Title: PRX2 2-cys Peroxiredoxin___(1 of 3) K03386 - peroxiredoxin (alkyl hydroperoxide reductase subunit C) in Chlamydomonas reinhardtii

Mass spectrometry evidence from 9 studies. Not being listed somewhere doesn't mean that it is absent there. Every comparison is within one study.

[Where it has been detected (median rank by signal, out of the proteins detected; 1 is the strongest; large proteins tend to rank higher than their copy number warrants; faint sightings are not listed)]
- cultured cells [#84 of 1900 (8 studies, middle half 63 to 120)]

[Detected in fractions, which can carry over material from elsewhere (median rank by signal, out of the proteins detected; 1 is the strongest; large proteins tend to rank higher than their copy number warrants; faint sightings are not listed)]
- cilia [#110 of 940 (1 study)]
- flagella, membrane and matrix [#160 of 560 (1 study)]

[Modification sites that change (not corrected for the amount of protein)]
- S190 phosphorylation (CHLRE_02g114600v5): high light for 24 h vs normal light [Chlamydomonas reinhardtii cells grown photoautotrophically in TP medium (strains CC-124, CC-125 and CC-4375 IFT46::YFP)]: 1.8× lower (n=12)